# Leu-Thr

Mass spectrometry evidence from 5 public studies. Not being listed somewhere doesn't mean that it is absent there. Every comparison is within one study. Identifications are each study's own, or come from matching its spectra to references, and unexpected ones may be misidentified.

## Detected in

jejunum lumen (Homo sapiens) — 1 study
intestinal lumen (Homo sapiens) — 1 study
stool (Homo sapiens) — 1 study
A549 cells (Homo sapiens) — 1 study
A549 cells (Homo sapiens with Rickettsia parkeri) — 1 study
cecal contents (Mus musculus) — 1 study
cecal contents (Mus musculus with Eggerthella lenta) — 1 study
large intestine contents (Mus musculus) — 1 study
large intestine contents (Mus musculus with Eggerthella lenta) — 1 study
small intestine contents (Mus musculus) — 1 study
small intestine contents (Mus musculus with Eggerthella lenta) — 1 study
feces (Mus musculus) — 1 study

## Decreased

grain-based chow vs low-fiber purified diet, both with anti-PD-1 — feces of female C57BL/6J mice bearing subcutaneous tumors — 4.3× (n=6)